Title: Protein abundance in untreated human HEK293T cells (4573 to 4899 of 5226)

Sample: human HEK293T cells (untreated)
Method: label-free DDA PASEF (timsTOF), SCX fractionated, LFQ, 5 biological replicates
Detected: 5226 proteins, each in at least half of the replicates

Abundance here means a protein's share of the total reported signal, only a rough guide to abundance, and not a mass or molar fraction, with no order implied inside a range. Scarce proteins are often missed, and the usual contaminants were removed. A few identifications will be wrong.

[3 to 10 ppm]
ABCA3
ABHD14B
ABLIM1
ACOT8
ACSF2
ACSL1
ACSS2
ACTR8
AKT1
ALKBH1
ALKBH2
AMBRA1
ANKRD52
ANKZF1
ARFRP1
ARHGEF11
ARHGEF26
ARL10
ARL6IP1
ARRB1
ASAP1
ASH1L
ATG16L1
ATP1A3
ATP5IF1
ATP6V0D1
AXIN1
B3GAT3
BCAS3
BCKDHB
BPNT2
BRCA1
BRMS1L
BRPF1
BTBD1
BUD13
C2orf49
C6orf89
CADM4
CALCOCO1
CANT1
CAPN7
CAPNS1
CBX6
CCDC71
CDC25C
CDC34
CDC6
CDC7
CDK17
CDK7
CECR2
CELF2
CENPP
CEP85
CERS2
CFAP410
CHMP7
CLEC16A
CLN5
CNNM2
CNTN1
COMMD9
CPNE8
CRABP2
CRELD1
CSH2/CSH1/GH1
CST3
DCAF8
DHX33
DHX35
DIABLO
DIAPH3
DIPK2A
DLG3
DMD
DNA2
DNAJC16
DNM1
DOCK1
DROSHA
DYNC2I1
E4F1
EAF1
ECD
EDEM3
EIF1AD
ELP3
ENPP1
EPHB2
ERCC5
ERGIC1
ERI1
ESCO1
ESRP2
ETNK1
EXOC6B
FAM234A
FAM8A1
FARP1
FBRS
FBXO28
FBXO38
FCHO2
FHL3
FIGNL1
FOXJ3
FPGT
FSTL1
GAA
GEN1
GGA2
GHDC
GMNN
GOLGA1
GON4L
GPC6
GRN
GTF2F2
GUF1
H1-5
HAUS4
HDHD2
HERC5
HMGCR
HOMER1
HS6ST2
HSD17B7
HSPA12A
IFT140
IGFBP2
ILRUN
ING3
INO80
INTS9
IQGAP3
ITPR1
ITSN2
KANSL1
KAT6B
KDSR
KIAA0319L
KIF13B
KIF1B
KIF1C
KLHL11
KLHL26
KLHL9
KNSTRN
LENG8
LIPA
LPCAT2
LPCAT3
LRP1
LRRC1
LRRC57
MAN1B1
MARK1
MED8
MOCS3
MRPL13
MRPS24
MSL1
MT-ND1
MTHFR
MTMR6
MYBL2
MYSM1
N4BP2
NAA16
NCOA6
NENF
NF1
NFU1
NHEJ1
NPAT
NR2C2
NRP1
NSMCE1
NSUN6
NUCB1
NUDT12
NUDT15
NUMB
ORC1
OSBPL1A
OTULIN
PALM2AKAP2
PAN3
PASK
PCIF1
PDCL
PDK1
PDLIM7
PEAK1
PEX1
PHC1
PHKG2
PIAS4
PIKFYVE
PKN3
PKP1
PKP4
PLCL2
PLEKHA7
POLE2
POLR2M
POLR3K
POMK
PPHLN1
PPP2R5C
PRDM2
PRKAB2
PRKD2
PWWP3A
R3HDM1
RAB3IP
RAF1
RALGAPB
RB1CC1
RBP1
RETREG2
RETSAT
RNGTT
RP2
RPS6KA5
RRN3
RTKN
SACS
SAP30
SAR1B
SCRN2
SEC22A
SENP6
SENP7
SH3KBP1
SIN3B
SIPA1L1
SIX1
SLC12A6
SLC25A12
SLC25A21
SLC35B2
SLC39A10
SLITRK5
SMAD1
SMARCA2
SMG5
SMIM26
SMYD3
SNTB2
SNX8
SPRYD7
SRC
STK3
STK38
STX10
STX16
SUDS3
TAB2
TACC1
TAF1
TAF7
TBC1D10A
TBL1X/TBL1Y
TENM3
TEPSIN
TFDP1
TIMM22
TIMM29
TMEM11
TMEM126A
TMEM126B
TMLHE
TMOD2
TNIP1
TNRC6A
TNRC6B
TOR1B
TPD52L1
TRAPPC1
TRAPPC12
TRAPPC6B
TRAPPC9
TRIM11
TSC22D2
TSR2
TTC21B
TTC39C
TTC5
TUBA4A
UBAC1
UBE2A
UBN2
UBQLN4
UFSP2
UNC13B
UNK
USP22
USP25
USP46
USP54
USP8
VANGL2
VARS2
VPS25
VPS39
WDR47
WDR54
WRAP73
XIRP2
XYLB
YIF1B
ZBTB40
ZC3H7A
ZEB1
ZFAND1
ZFAND2B
ZNF292
ZNF451
ZNF503
ZNF668
ZNF740
ZNF787
ZNHIT1
ZUP1
ZWILCH